## SPT6 – Transcription elongation factor SPT6, Candida albicans

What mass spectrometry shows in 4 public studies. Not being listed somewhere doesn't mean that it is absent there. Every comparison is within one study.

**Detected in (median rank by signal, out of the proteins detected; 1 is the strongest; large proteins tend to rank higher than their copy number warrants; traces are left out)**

* cultured cells [#740 of 3600 (3 studies, 720 to 1000)]
* bone marrow-derived macrophages (Mus musculus with Candida albicans) [#2600 of 9300 (1 study)]

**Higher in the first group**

* Candida albicans SC5314 cells; Spider medium vs YNB minimal medium: 1.7-fold (n=4)